**Gallus gallus Uncharacterized protein (PDCD11) [A0A8V0ZNQ3]**

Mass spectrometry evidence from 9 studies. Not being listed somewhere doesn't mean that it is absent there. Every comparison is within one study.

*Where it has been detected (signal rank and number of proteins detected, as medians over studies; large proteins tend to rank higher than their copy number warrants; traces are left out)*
• DT40 cells  rank 810 of 5100 (2 studies, 780 to 840)
• bursa of Fabricius (Gallus gallus with Reticuloendotheliosis virus)  rank 1100 of 5600 (1 study)
• chondrogenic micromass culture  rank 1300 of 5900 (1 study)
• midbrain  rank 1600 of 5800 (1 study)
• embryonic fibroblasts  rank 1200 of 2300 (1 study)

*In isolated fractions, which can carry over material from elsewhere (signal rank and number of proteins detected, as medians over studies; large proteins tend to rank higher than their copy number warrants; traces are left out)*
• cultured cells, chromosome scaffold  rank 6 of 200 (2 studies, 5 to 6)
• DT40 cells, chromatin  rank 250 of 4200 (1 study)

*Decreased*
• day 15 vs day 1 of chondrogenic culture, in chondrogenic micromass cultures from chicken embryonic limb bud chondroprogenitor cells: 1.8× (n=3)
• day 6 vs day 1 of chondrogenic culture, in chondrogenic micromass cultures from chicken embryonic limb bud chondroprogenitor cells: 2× (n=3)

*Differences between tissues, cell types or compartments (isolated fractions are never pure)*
• migrasomes (collagen) vs cell body, in Gallus gallus embryo cells: 1.8× lower (n=3)